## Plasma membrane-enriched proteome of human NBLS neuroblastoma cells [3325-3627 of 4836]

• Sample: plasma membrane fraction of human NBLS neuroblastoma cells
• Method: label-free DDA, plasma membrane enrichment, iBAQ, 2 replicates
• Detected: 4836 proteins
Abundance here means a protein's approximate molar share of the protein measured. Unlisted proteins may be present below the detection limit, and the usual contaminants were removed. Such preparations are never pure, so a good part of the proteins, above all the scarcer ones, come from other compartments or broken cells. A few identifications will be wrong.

rank	gene	protein id	protein name	share (ppm)	known location
3325	RPAP3	Q9H6T3	RNA polymerase II-associated protein 3	5.8	
3326	ADAMTS1	Q9UHI8	A disintegrin and metalloproteinase with thrombospondin motifs 1	5.8	secreted and extracellular space
3327	EXOC1	Q9NV70	Exocyst complex component 1	5.8	midbody and midbody ring
3328	RAC3	P60763	Ras-related C3 botulinum toxin substrate 3	5.8	cytoplasm and endomembrane system
3329	GAPVD1	Q14C86	GTPase-activating protein and VPS9 domain-containing protein 1	5.8	membrane and endosome
3330	FBXL20	Q96IG2	F-box/LRR-repeat protein 20	5.8	cytoplasm
3331	DNAJB12	Q9NXW2	DnaJ homolog subfamily B member 12	5.8	endoplasmic reticulum and nucleus
3332	DNMT1	P26358	DNA (cytosine-5)-methyltransferase 1	5.8	nucleus
3333	DCTN6	O00399	Dynactin subunit 6	5.8	cytoplasm and cytoskeleton
3334	RGS7	P49802	Regulator of G-protein signaling 7	5.7	cytoplasm and cytosol
3335	TRAF4	Q9BUZ4	TNF receptor-associated factor 4	5.7	cytoplasm and nucleus
3336	SHPRH	Q149N8	E3 ubiquitin-protein ligase SHPRH	5.7	
3337	SLC2A13	Q96QE2	Proton myo-inositol cotransporter	5.7	cell membrane
3338	TMF1	P82094	TATA element modulatory factor	5.7	cytoplasm and nucleus
3339	TYK2	P29597	Non-receptor tyrosine-protein kinase TYK2	5.7	
3340	KCNQ5	Q9NR82	Potassium voltage-gated channel subfamily KQT member 5	5.7	cell membrane
3341	CHD4	Q14839	Chromodomain-helicase-DNA-binding protein 4	5.7	nucleus and cytoplasm
3342	MYRIP	Q8NFW9	Rab effector MyRIP	5.7	cytoplasm and perinuclear region
3343	PRPF31	Q8WWY3	U4/U6 small nuclear ribonucleoprotein Prp31	5.7	nucleus and cajal body
3344	VPS51	Q9UID3	Vacuolar protein sorting-associated protein 51 homolog	5.7	Golgi and recycling endosome
3345	SLC1A1	P43005	Excitatory amino acid transporter 3	5.7	cell membrane and apical cell membrane
3346	SMPDL3B	Q92485	Acid sphingomyelinase-like phosphodiesterase 3b	5.7	secreted and cell membrane
3347	SLC25A15	Q9Y619	Mitochondrial ornithine transporter 1	5.7	mitochondrion
3348	CCZ1/CCZ1B	P86791	Vacuolar fusion protein CCZ1 homolog	5.6	lysosome
3349	EIF2B4	Q9UI10	Translation initiation factor eIF2B subunit delta	5.6	cytoplasm and cytosol
3350	WASL	O00401	Actin nucleation-promoting factor WASL	5.6	cytoplasm and cytoskeleton
3351	MLLT11	Q13015	Protein AF1q	5.6	nucleus and cytoplasm
3352	CASD1	Q96PB1	N-acetylneuraminate (7)9-O-acetyltransferase	5.6	Golgi
3353	STRIP1	Q5VSL9	Striatin-interacting protein 1	5.6	cytoplasm
3354	MAGEA6/MAGEA3/MAGEA2/…	P43360	Melanoma-associated antigen 6	5.6	
3355	AVL9	Q8NBF6	Late secretory pathway protein AVL9 homolog	5.6	recycling endosome and membrane
3356	NLGN4X	Q8N0W4	Neuroligin-4, X-linked	5.6	cell membrane and postsynaptic density membrane
3357	EXOSC7	Q15024	Exosome complex component RRP42	5.6	nucleus and nucleolus
3358	ATG101	Q9BSB4	Autophagy-related protein 101	5.6	cytoplasm and preautophagosomal structure
3359	NT5C3A	Q9H0P0	Cytosolic 5'-nucleotidase 3A	5.6	cytoplasm and endoplasmic reticulum
3360	PDHB	P11177	Pyruvate dehydrogenase E1 component subunit beta, mitochondrial	5.6	mitochondrion
3361	TBC1D5	Q92609	TBC1 domain family member 5	5.6	endosome membrane and cytoplasmic vesicle
3362	EYA3	Q99504	Protein phosphatase EYA3	5.6	cytoplasm and nucleus
3363	MAP3K12	Q12852	Mitogen-activated protein kinase kinase kinase 12	5.5	cytoplasm and cell membrane
3364	AFAP1	Q8N556	Actin filament-associated protein 1	5.5	cytoplasm and cytoskeleton
3365	RNASEH2A	O75792	Ribonuclease H2 subunit A	5.5	nucleus
3366	SEPTIN5	Q99719	Septin-5	5.5	cytoplasm and cytoskeleton
3367	PPP2R5D	Q14738	Serine/threonine-protein phosphatase 2A 56 kDa regulatory subunit delta isoform	5.5	cytoplasm and nucleus
3368	NOMO2/NOMO3	Q5JPE7	BOS complex subunit NOMO2	5.5	endoplasmic reticulum
3369	RHBDF2	Q6PJF5	Inactive rhomboid protein 2	5.5	endoplasmic reticulum and cell membrane
3370	LRFN2	Q9ULH4	Leucine-rich repeat and fibronectin type-III domain-containing protein 2	5.5	membrane and synapse
3371	COL26A1	Q96A83	Collagen alpha-1(XXVI) chain	5.5	secreted and extracellular space
3372	RABGAP1	Q9Y3P9	Rab GTPase-activating protein 1	5.5	cytoplasm and cytosol
3373	SERINC3	Q13530	Serine incorporator 3	5.5	cell membrane and Golgi
3374	BYSL	Q13895	Bystin	5.5	cytoplasm and nucleus
3375	SCYL2	Q6P3W7	SCY1-like protein 2	5.5	cytoplasmic vesicle and clathrin-coated vesicle
3376	ABHD16A	O95870	Phosphatidylserine lipase ABHD16A	5.5	membrane
3377	USP19	O94966	Ubiquitin carboxyl-terminal hydrolase 19	5.4	endoplasmic reticulum
3378	PUM3	Q15397	Pumilio homolog 3	5.4	nucleus and nucleolus
3379	NUDCD1	Q96RS6	NudC domain-containing protein 1	5.4	cytoplasm and nucleus
3380	C6orf89	Q6UWU4	Bombesin receptor-activated protein C6orf89	5.4	Golgi and midbody
3381	INF2	Q27J81	Inverted formin-2	5.4	cytoplasm and perinuclear region
3382	RNF144A	P50876	E3 ubiquitin-protein ligase RNF144A	5.4	cell membrane and cytoplasmic vesicle membrane
3383	OLFM3	Q96PB7	Noelin-3	5.4	secreted and synapse
3384	GHDC	Q8N2G8	GH3 domain-containing protein	5.4	endoplasmic reticulum and nucleus
3385	SVIL	O95425	Supervillin	5.4	cell membrane and cytoplasm
3386	CCDC93	Q567U6	Coiled-coil domain-containing protein 93	5.4	early endosome
3387	ZDHHC7	Q9NXF8	Palmitoyltransferase ZDHHC7	5.4	Golgi
3388	B4GALNT1	Q00973	Beta-1,4 N-acetylgalactosaminyltransferase 1	5.4	Golgi
3389	EDC4	Q6P2E9	Enhancer of mRNA-decapping protein 4	5.4	cytoplasm and p-body
3390	MTREX	P42285	Exosome RNA helicase MTR4	5.4	nucleus and nucleoplasm
3391	MICU1	Q9BPX6	Calcium uptake protein 1, mitochondrial	5.4	mitochondrion
3392	SLIT1	O75093	Slit homolog 1 protein	5.4	secreted
3393	NDFIP2	Q9NV92	NEDD4 family-interacting protein 2	5.4	endosome membrane and Golgi
3394	WDR26	Q9H7D7	WD repeat-containing protein 26	5.4	cytoplasm and nucleus
3395	CHORDC1	Q9UHD1	Cysteine and histidine-rich domain-containing protein 1	5.4	
3396	PRPSAP1	Q14558	Phosphoribosyl pyrophosphate synthase-associated protein 1	5.3	
3397	MFN2	O95140	Mitofusin-2	5.3	mitochondrion
3398	AKT1S1	Q96B36	Proline-rich AKT1 substrate 1	5.3	cytoplasm and cytosol
3399	RMDN1	Q96DB5	Regulator of microtubule dynamics protein 1	5.3	cytoplasm and cytoskeleton
3400	SEC24D	O94855	Protein transport protein Sec24D	5.3	cytoplasmic vesicle and copii-coated vesicle membrane
3401	ELP3	Q9H9T3	Elongator complex protein 3	5.3	cytoplasm and nucleus
3402	CDK2	P24941	Cyclin-dependent kinase 2	5.3	cytoplasm and cytoskeleton
3403	NDUFB3	O43676	NADH dehydrogenase [ubiquinone] 1 beta subcomplex subunit 3	5.3	mitochondrion
3404	CPSF3	Q9UKF6	Cleavage and polyadenylation specificity factor subunit 3	5.3	nucleus
3405	ALDH18A1	P54886	Delta-1-pyrroline-5-carboxylate synthase	5.3	mitochondrion
3406	RIC8A	Q9NPQ8	Chaperone Ric-8A	5.3	cytoplasm and cell cortex
3407	POLD1	P28340	DNA polymerase delta catalytic subunit	5.3	nucleus
3408	GALK1	P51570	Galactokinase	5.3	
3409	TPGS1	Q6ZTW0	Tubulin polyglutamylase complex subunit 1	5.3	cytoplasm and cytoskeleton
3410	PEPD	P12955	Xaa-Pro dipeptidase	5.3	
3411	LOXL1	Q08397	Lysyl oxidase homolog 1	5.3	secreted and extracellular space
3412	ARFGEF2	Q9Y6D5	Brefeldin A-inhibited guanine nucleotide-exchange protein 2	5.3	cytoplasm and membrane
3413	VPS13C	Q709C8	Intermembrane lipid transfer protein VPS13C	5.3	mitochondrion and lipid droplet
3414	HINT2	Q9BX68	Adenosine 5'-monophosphoramidase HINT2	5.2	mitochondrion
3415	BORCS5	Q969J3	BLOC-1-related complex subunit 5	5.2	lysosome
3416	ATP11B	Q9Y2G3	Phospholipid-transporting ATPase IF	5.2	recycling endosome membrane and early endosome
3417	CSTF2	P33240	Cleavage stimulation factor subunit 2	5.2	nucleus
3418	MSH6	P52701	DNA mismatch repair protein Msh6	5.2	nucleus and chromosome
3419	BMPR2	Q13873	Bone morphogenetic protein receptor type-2	5.2	cell membrane
3420	RNFT2	Q96EX2	E3 ubiquitin-protein ligase RNFT2	5.2	membrane
3421	ACBD3	Q9H3P7	Golgi resident protein GCP60	5.2	Golgi and mitochondrion
3422	PLEKHO1	Q53GL0	Pleckstrin homology domain-containing family O member 1	5.2	cell membrane and nucleus
3423	ESF1	Q9H501	ESF1 homolog	5.2	nucleus and nucleolus
3424	RAB11FIP2	Q7L804	Rab11 family-interacting protein 2	5.2	cell projection and phagocytic cup
3425	ERBB4	Q15303	Receptor tyrosine-protein kinase erbB-4	5.2	cell membrane and nucleus
3426	EIF2B1	Q14232	Translation initiation factor eIF2B subunit alpha	5.2	cytoplasm and cytosol
3427	SRSF5	Q13243	Serine/arginine-rich splicing factor 5	5.2	nucleus
3428	MFSD6	Q6ZSS7	Major facilitator superfamily domain-containing protein 6	5.2	membrane
3429	CEBPZ	Q03701	CCAAT/enhancer-binding protein zeta	5.2	nucleus
3430	OSGEP	Q9NPF4	tRNA N6-adenosine threonylcarbamoyltransferase	5.2	cytoplasm and nucleus
3431	APBA2	Q99767	Amyloid-beta A4 precursor protein-binding family A member 2	5.2	
3432	MRPL1	Q9BYD6	Large ribosomal subunit protein uL1m	5.2	mitochondrion
3433	PLCD4	Q9BRC7	1-phosphatidylinositol 4,5-bisphosphate phosphodiesterase delta-4	5.2	membrane and nucleus
3434	TNFRSF19	Q9NS68	Tumor necrosis factor receptor superfamily member 19	5.2	membrane
3435	POLR2C	P19387	DNA-directed RNA polymerase II subunit RPB3	5.2	nucleus
3436	SLC30A9	Q6PML9	Proton-coupled zinc antiporter SLC30A9, mitochondrial	5.2	mitochondrion and nucleus
3437	BICD1	Q96G01	Protein bicaudal D homolog 1	5.1	Golgi
3438	SMC1A	Q14683	Structural maintenance of chromosomes protein 1A	5.1	nucleus and chromosome
3439	CELSR2	Q9HCU4	Cadherin EGF LAG seven-pass G-type receptor 2	5.1	cell membrane
3440	MSH2	P43246	DNA mismatch repair protein Msh2	5.1	nucleus and chromosome
3441	MCC	P23508	Colorectal mutant cancer protein	5.1	cell membrane and cell projection
3442	DLGAP4	Q9Y2H0	Disks large-associated protein 4	5.1	membrane
3443	CNOT2	Q9NZN8	CCR4-NOT transcription complex subunit 2	5.1	cytoplasm and nucleus
3444	NOP53	Q9NZM5	Ribosome biogenesis protein NOP53	5.1	nucleus and nucleolus
3445	GLE1	Q53GS7	mRNA export factor GLE1	5.1	nucleus and cytoplasm
3446	DHFR	P00374	Dihydrofolate reductase	5.1	mitochondrion and cytoplasm
3447	GXYLT1	Q4G148	Glucoside xylosyltransferase 1	5.1	membrane
3448	POLR2B	P30876	DNA-directed RNA polymerase II subunit RPB2	5.1	nucleus
3449	TMEM151A	Q8N4L1	Transmembrane protein 151A	5.1	endoplasmic reticulum and cell projection
3450	UBR7	Q8N806	Putative E3 ubiquitin-protein ligase UBR7	5.1	
3451	ZC3HC1	Q86WB0	Zinc finger C3HC-type protein 1	5	nucleus
3452	SLC4A2	P04920	Anion exchange protein 2	5	apical cell membrane and basolateral cell membrane
3453	GPHN	Q9NQX3	Gephyrin	5	postsynaptic cell membrane and cell membrane
3454	HBS1L	Q9Y450	HBS1-like protein	5	cytoplasm
3455	PCNP	Q8WW12	PEST proteolytic signal-containing nuclear protein	5	nucleus
3456	NUMBL	Q9Y6R0	Numb-like protein	5	cytoplasm
3457	SKIC3	Q6PGP7	Superkiller complex protein 3	5	cytoplasm and nucleus
3458	VPS53	Q5VIR6	Vacuolar protein sorting-associated protein 53 homolog	5	Golgi and endosome membrane
3459	ATP9B	O43861	Probable phospholipid-transporting ATPase IIB	5	Golgi
3460	PTCH1	Q13635	Protein patched homolog 1	5	cell membrane
3461	PRC1	O43663	Protein regulator of cytokinesis 1	5	nucleus and cytoplasm
3462	GMEB2	Q9UKD1	Glucocorticoid modulatory element-binding protein 2	5	nucleus and cytoplasm
3463	ITCH	Q96J02	E3 ubiquitin-protein ligase Itchy homolog	4.9	cell membrane and cytoplasm
3464	SKIC2	Q15477	Superkiller complex protein 2	4.9	nucleus and cytoplasm
3465	PTPRO	Q16827	Receptor-type tyrosine-protein phosphatase O	4.9	membrane
3466	EFR3A	Q14156	Protein EFR3 homolog A	4.9	cell membrane and cytoplasm
3467	PGAP1	Q75T13	GPI inositol-deacylase	4.9	endoplasmic reticulum
3468	CCDC22	O60826	Coiled-coil domain-containing protein 22	4.9	endosome and cytoplasm
3469	KBTBD11	O94819	Kelch repeat and BTB domain-containing protein 11	4.9	
3470	SCARF2	Q96GP6	Scavenger receptor class F member 2	4.9	membrane
3471	FUT11	Q495W5	GDP-fucose protein O-fucosyltransferase 4	4.9	endoplasmic reticulum
3472	SLC6A2	P23975	Sodium-dependent noradrenaline transporter	4.9	cell membrane and cell projection
3473	CSNK1A1/CSNK1A1L	P48729	Casein kinase I isoform alpha	4.9	cytoplasm and cytoskeleton
3474	RINT1	Q6NUQ1	RAD50-interacting protein 1	4.9	cytoplasm and endoplasmic reticulum
3475	MAPK3	P27361	Mitogen-activated protein kinase 3	4.9	cytoplasm and nucleus
3476	PNN	Q9H307	Pinin	4.9	nucleus and cell junction
3477	PARVB	Q9HBI1	Beta-parvin	4.9	cell junction and focal adhesion
3478	PLOD2	O00469	Procollagen-lysine,2-oxoglutarate 5-dioxygenase 2	4.9	rough endoplasmic reticulum membrane
3479	LARP1	Q6PKG0	La-related protein 1	4.9	cytoplasm and cytoplasmic granule
3480	DHRS13	Q6UX07	Dehydrogenase/reductase SDR family member 13	4.9	secreted
3481	TYW1	Q9NV66	S-adenosyl-L-methionine-dependent tRNA 4-demethylwyosine synthase TYW1	4.9	
3482	TRIP4	Q15650	Activating signal cointegrator 1	4.8	nucleus and cytoplasm
3483	BUD31	P41223	Protein BUD31 homolog	4.8	nucleus
3484	TUBGCP4	Q9UGJ1	Gamma-tubulin complex component 4	4.8	cytoplasm and cytoskeleton
3485	PRIM1	P49642	DNA primase small subunit	4.8	
3486	PRKAB2	O43741	5'-AMP-activated protein kinase subunit beta-2	4.8	
3487	EPHB4	P54760	Ephrin type-B receptor 4	4.8	cell membrane
3488	PLCG1	P19174	1-phosphatidylinositol 4,5-bisphosphate phosphodiesterase gamma-1	4.8	cell projection and lamellipodium
3489	JMJD6	Q6NYC1	Bifunctional arginine demethylase and lysyl-hydroxylase JMJD6	4.8	nucleus and nucleoplasm
3490	SLC41A1	Q8IVJ1	Solute carrier family 41 member 1	4.8	cell membrane and basolateral cell membrane
3491	CEP43	O95684	Centrosomal protein 43	4.8	cytoplasm and cytoskeleton
3492	DMD	P11532	Dystrophin	4.8	cell membrane and sarcolemma
3493	PLXNA3	P51805	Plexin-A3	4.8	cell membrane
3494	UBE2Q1	Q7Z7E8	Ubiquitin-conjugating enzyme E2 Q1	4.8	nucleus and cell projection
3495	BLOC1S6	Q9UL45	Biogenesis of lysosome-related organelles complex 1 subunit 6	4.7	cytoplasm and membrane
3496	IQSEC1	Q6DN90	IQ motif and SEC7 domain-containing protein 1	4.7	cytoplasm and nucleus
3497	TYMS	P04818	Thymidylate synthase	4.7	nucleus and cytoplasm
3498	MCRIP1	C9JLW8	Mapk-regulated corepressor-interacting protein 1	4.7	nucleus and cytoplasm
3499	DNAJC1	Q96KC8	DnaJ homolog subfamily C member 1	4.7	endoplasmic reticulum and nucleus
3500	PDCD11	Q14690	Protein RRP5 homolog	4.7	nucleus and nucleolus
3501	TCAF1	Q9Y4C2	TRPM8 channel-associated factor 1	4.7	cell membrane
3502	CD177	Q8N6Q3	CD177 antigen	4.7	cell membrane and membrane raft
3503	NELFCD	Q8IXH7	Negative elongation factor C/D	4.7	nucleus
3504	MRPL17	Q9NRX2	Large ribosomal subunit protein bL17m	4.7	mitochondrion
3505	TRIM65	Q6PJ69	E3 ubiquitin-protein ligase TRIM65	4.7	cytoplasm
3506	OSBPL11	Q9BXB4	Oxysterol-binding protein-related protein 11	4.7	late endosome membrane and Golgi
3507	DRG2	P55039	Developmentally-regulated GTP-binding protein 2	4.7	nucleus and cytoplasm
3508	ABHD13	Q7L211	Protein ABHD13	4.7	membrane
3509	PLXNC1	O60486	Plexin-C1	4.7	membrane
3510	GYG1	P46976	Glycogenin-1	4.7	cytoplasm and nucleus
3511	CNOT11	Q9UKZ1	CCR4-NOT transcription complex subunit 11	4.7	cytoplasm and nucleus
3512	NES	P48681	Nestin	4.7	
3513	NEMF	O60524	Ribosome quality control complex subunit NEMF	4.7	cytoplasm and cytosol
3514	TPRKB	Q9Y3C4	EKC/KEOPS complex subunit TPRKB	4.7	cytoplasm and cytosol
3515	DKC1	O60832	H/ACA ribonucleoprotein complex subunit DKC1	4.7	nucleus and nucleolus
3516	TBL1XR1	Q9BZK7	F-box-like/WD repeat-containing protein TBL1XR1	4.6	nucleus
3517	GNB5	O14775	Guanine nucleotide-binding protein subunit beta-5	4.6	membrane
3518	WWOX	Q9NZC7	WW domain-containing oxidoreductase	4.6	cytoplasm and nucleus
3519	SLC38A3	Q99624	Sodium-coupled neutral amino acid transporter 3	4.6	cell membrane and basolateral cell membrane
3520	EEA1	Q15075	Early endosome antigen 1	4.6	cytoplasm and early endosome membrane
3521	CCDC28B	Q9BUN5	Coiled-coil domain-containing protein 28B	4.6	cytoplasm and cytoskeleton
3522	LZTFL1	Q9NQ48	Leucine zipper transcription factor-like protein 1	4.6	cytoplasm
3523	PIR	O00625	Pirin	4.6	nucleus and cytoplasm
3524	GPX4	P36969	Phospholipid hydroperoxide glutathione peroxidase GPX4	4.6	mitochondrion and cytoplasm
3525	CD2AP	Q9Y5K6	CD2-associated protein	4.6	cytoplasm and cytoskeleton
3526	CAPN2	P17655	Calpain-2 catalytic subunit	4.6	cytoplasm and cell membrane
3527	SUPT16H	Q9Y5B9	FACT complex subunit SPT16	4.6	nucleus and chromosome
3528	SNX12	Q9UMY4	Sorting nexin-12	4.6	membrane
3529	MTFR1L	Q9H019	Mitochondrial fission regulator 1-like	4.6	mitochondrion
3530	MRAS	O14807	Ras-related protein M-Ras	4.6	cell membrane
3531	PTPMT1	Q8WUK0	Phosphatidylglycerophosphatase and protein-tyrosine phosphatase 1	4.6	mitochondrion
3532	NUP54	Q7Z3B4	Nucleoporin p54	4.6	nucleus and nuclear pore complex
3533	RAD23A	P54725	UV excision repair protein RAD23 homolog A	4.6	nucleus
3534	PARD3	Q8TEW0	Partitioning defective 3 homolog	4.6	cytoplasm and endomembrane system
3535	C1GALT1C1	Q96EU7	C1GALT1-specific chaperone 1	4.6	membrane
3536	SUN1	O94901	SUN domain-containing protein 1	4.6	nucleus
3537	RTCA	O00442	RNA 3'-terminal phosphate cyclase	4.6	nucleus and nucleoplasm
3538	NHEJ1	Q9H9Q4	Non-homologous end-joining factor 1	4.6	nucleus and chromosome
3539	CDH4	P55283	Cadherin-4	4.5	cell membrane
3540	FAM241A	Q8N8J7	Uncharacterized protein FAM241A	4.5	membrane
3541	SMC3	Q9UQE7	Structural maintenance of chromosomes protein 3	4.5	nucleus and chromosome
3542	VIPAS39	Q9H9C1	Spermatogenesis-defective protein 39 homolog	4.5	cytoplasm and cytoplasmic vesicle
3543	RPTOR	Q8N122	Regulatory-associated protein of mTOR	4.5	lysosome and cytoplasm
3544	CUL5	Q93034	Cullin-5	4.5	nucleus
3545	PNO1	Q9NRX1	RNA-binding protein PNO1	4.5	nucleus and nucleolus
3546	MCF2L	O15068	Guanine nucleotide exchange factor DBS	4.5	cytoplasm and cell membrane
3547	CSDE1	O75534	Cold shock domain-containing protein E1	4.5	cytoplasm and stress granule
3548	PPEF1	O14829	Serine/threonine-protein phosphatase with EF-hands 1	4.5	
3549	DNM1	Q05193	Dynamin-1	4.5	cell membrane and membrane
3550	TOMM34	Q15785	Mitochondrial import receptor subunit TOM34	4.5	cytoplasm and mitochondrion
3551	HACE1	Q8IYU2	E3 ubiquitin-protein ligase HACE1	4.4	Golgi and cytoplasm
3552	CCNB1	P14635	G2/mitotic-specific cyclin-B1	4.4	cytoplasm and nucleus
3553	PSMG1	O95456	Proteasome assembly chaperone 1	4.4	cytoplasm and endoplasmic reticulum
3554	MVB12B	Q9H7P6	Multivesicular body subunit 12B	4.4	endosome and late endosome membrane
3555	KIFBP	Q96EK5	KIF-binding protein	4.4	cytoplasm and cytoskeleton
3556	SYN1	P17600	Synapsin-1	4.4	synapse and Golgi
3557	C2CD2L	O14523	Phospholipid transfer protein C2CD2L	4.4	endoplasmic reticulum and cell membrane
3558	CNST	Q6PJW8	Consortin	4.4	cell membrane and Golgi
3559	ARHGEF11	O15085	Rho guanine nucleotide exchange factor 11	4.4	cytoplasm and membrane
3560	SIRPA/SIRPB1	P78324	Tyrosine-protein phosphatase non-receptor type substrate 1	4.4	membrane
3561	KEAP1	Q14145	Kelch-like ECH-associated protein 1	4.4	cytoplasm and nucleus
3562	PTPN23	Q9H3S7	Tyrosine-protein phosphatase non-receptor type 23	4.3	nucleus and cytoplasm
3563	PPFIA2	O75334	Liprin-alpha-2	4.3	cytoplasm and cell surface
3564	WIPI2	Q9Y4P8	WD repeat domain phosphoinositide-interacting protein 2	4.3	preautophagosomal structure membrane
3565	HNRNPH3	P31942	Heterogeneous nuclear ribonucleoprotein H3	4.3	nucleus
3566	NUDCD3	Q8IVD9	NudC domain-containing protein 3	4.3	
3567	KIFAP3	Q92845	Kinesin-associated protein 3	4.3	
3568	F8A1	P23610	40-kDa huntingtin-associated protein	4.3	cytoplasm and nucleus
3569	RNH1	P13489	Ribonuclease inhibitor	4.3	cytoplasm and nucleus
3570	USP6NL	Q92738	USP6 N-terminal-like protein	4.3	Golgi and cytoplasmic vesicle
3571	CHIC2	Q9UKJ5	Cysteine-rich hydrophobic domain-containing protein 2	4.3	cell membrane and cytoplasmic vesicle
3572	MIS18A	Q9NYP9	Protein Mis18-alpha	4.3	nucleus and chromosome
3573	RPRD1B	Q9NQG5	Regulation of nuclear pre-mRNA domain-containing protein 1B	4.3	nucleus
3574	PGGT1B	P53609	Geranylgeranyl transferase type-1 subunit beta	4.3	
3575	BNIP3	Q12983	BCL2/adenovirus E1B 19 kDa protein-interacting protein 3	4.3	mitochondrion
3576	UNC93B1	Q9H1C4	Protein unc-93 homolog B1	4.3	endoplasmic reticulum and endosome
3577	GALNS	P34059	N-acetylgalactosamine-6-sulfatase	4.3	lysosome
3578	CGREF1	Q99674	Cell growth regulator with EF hand domain protein 1	4.3	secreted
3579	ISOC2	Q96AB3	Isochorismatase domain-containing protein 2	4.3	cytoplasm and nucleus
3580	KRIT1	O00522	Krev interaction trapped protein 1	4.3	cytoplasm and cytoskeleton
3581	CELF1	Q92879	CUGBP Elav-like family member 1	4.3	nucleus and cytoplasm
3582	CDC5L	Q99459	Cell division cycle 5-like protein	4.2	nucleus and cytoplasm
3583	SIPA1L3	O60292	Signal-induced proliferation-associated 1-like protein 3	4.2	apical cell membrane
3584	MLST8	Q9BVC4	Target of rapamycin complex subunit LST8	4.2	lysosome and cytoplasm
3585	HSPA2	P54652	Heat shock-related 70 kDa protein 2	4.2	cytoplasm and cytoskeleton
3586	CDK2AP1	O14519	Cyclin-dependent kinase 2-associated protein 1	4.2	nucleus and chromosome
3587	EBF3	Q9H4W6	Transcription factor COE3	4.2	nucleus
3588	B4GALT3	O60512	Beta-1,4-galactosyltransferase 3	4.2	Golgi
3589	CSGALNACT2	Q8N6G5	Chondroitin sulfate N-acetylgalactosaminyltransferase 2	4.2	Golgi
3590	MRC2	Q9UBG0	C-type mannose receptor 2	4.2	membrane
3591	LRFN4	Q6PJG9	Leucine-rich repeat and fibronectin type-III domain-containing protein 4	4.2	membrane
3592	PDIA5	Q14554	Protein disulfide-isomerase A5	4.2	endoplasmic reticulum
3593	PRKCI	P41743	Protein kinase C iota type	4.2	cytoplasm and membrane
3594	RAB32	Q13637	Ras-related protein Rab-32	4.1	mitochondrion and cytoplasmic vesicle
3595	PALD1	Q9ULE6	Paladin	4.1	cytoplasm and cytosol
3596	TBCD	Q9BTW9	Tubulin-specific chaperone D	4.1	cell junction and tight junction
3597	SMAD4	Q13485	Mothers against decapentaplegic homolog 4	4.1	cytoplasm and nucleus
3598	PGM2	Q96G03	Phosphopentomutase	4.1	cytoplasm and cytosol
3599	DPF2	Q92785	Zinc finger protein ubi-d4	4.1	nucleus and cytoplasm
3600	GOLGA2	Q08379	Golgin subfamily A member 2	4.1	Golgi and endoplasmic reticulum
3601	KIF26A	Q9ULI4	Kinesin-like protein KIF26A	4.1	cytoplasm and cytoskeleton
3602	SEC16A	O15027	Protein transport protein Sec16A	4.1	endoplasmic reticulum and Golgi
3603	PDE8A	O60658	High affinity cAMP-specific and IBMX-insensitive 3',5'-cyclic phosphodiesterase 8A	4.1	
3604	GGA2	Q9UJY4	ADP-ribosylation factor-binding protein GGA2	4.1	Golgi and endosome membrane
3605	PIGA	P37287	Phosphatidylinositol N-acetylglucosaminyltransferase subunit A	4.1	endoplasmic reticulum
3606	CMBL	Q96DG6	Carboxymethylenebutenolidase homolog	4.1	cytoplasm and cytosol
3607	LUZP1	Q86V48	Leucine zipper protein 1	4.1	cytoplasm and cytoskeleton
3608	FZD3	Q9NPG1	Frizzled-3	4.1	membrane and cell membrane
3609	MAP2K6	P52564	Dual specificity mitogen-activated protein kinase kinase 6	4.1	nucleus and cytoplasm
3610	EXOSC5	Q9NQT4	Exosome complex component RRP46	4.1	nucleus and nucleolus
3611	PLEKHM3	Q6ZWE6	Pleckstrin homology domain-containing family M member 3	4.1	cytoplasm and Golgi
3612	NXF1	Q9UBU9	Nuclear RNA export factor 1	4.1	nucleus and nucleoplasm
3613	ANXA7	P20073	Annexin A7	4.1	
3614	ENG	P17813	Endoglin	4.1	cell membrane
3615	RSRC2	Q7L4I2	Arginine/serine-rich coiled-coil protein 2	4.1	
3616	PRPF6	O94906	Pre-mRNA-processing factor 6	4.1	nucleus and nucleoplasm
3617	CCND1	P24385	G1/S-specific cyclin-D1	4.1	nucleus and cytoplasm
3618	RNGTT	O60942	mRNA-capping enzyme	4	nucleus
3619	CNOT6L	Q96LI5	CCR4-NOT transcription complex subunit 6-like	4	cytoplasm and nucleus
3620	PPP1R9A	Q9ULJ8	Neurabin-1	4	cytoplasm and cytoskeleton
3621	DTNB	O60941	Dystrobrevin beta	4	cytoplasm and postsynaptic density
3622	PBK	Q96KB5	Lymphokine-activated killer T-cell-originated protein kinase	4	
3623	EMG1	Q92979	Ribosomal RNA small subunit methyltransferase NEP1	4	nucleus and nucleolus
3624	XRCC1	P18887	DNA repair protein XRCC1	4	nucleus and chromosome
3625	STRN3	Q13033	Striatin-3	4	cytoplasm and membrane
3626	TERF2IP	Q9NYB0	Telomeric repeat-binding factor 2-interacting protein 1	4	nucleus and cytoplasm
3627	CPOX	P36551	Oxygen-dependent coproporphyrinogen-III oxidase, mitochondrial	4	mitochondrion